== Cysteine synthase (EC 2.5.1.47) (BT_3080), Bacteroides thetaiotaomicron ==

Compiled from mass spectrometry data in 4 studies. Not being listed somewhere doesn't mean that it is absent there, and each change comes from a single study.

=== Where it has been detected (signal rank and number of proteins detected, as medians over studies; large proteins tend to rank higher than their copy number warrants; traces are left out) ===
• cultured cells (Bacteroides thetaiotaomicron with Agathobacter rectalis)  rank 30 of 2000 (1 study)
• cultured cells  rank 31 of 1900 (4 studies, 3 to 480)

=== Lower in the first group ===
• rokA (glucokinase) deletion vs wild type [whole cells of Bacteroides thetaiotaomicron VPI-5482]: 5.5× (n=5)
• rokA deletion in ppGpp0 background vs ppGpp0 alone [whole cells of Bacteroides thetaiotaomicron VPI-5482]: 6.1× (n=6)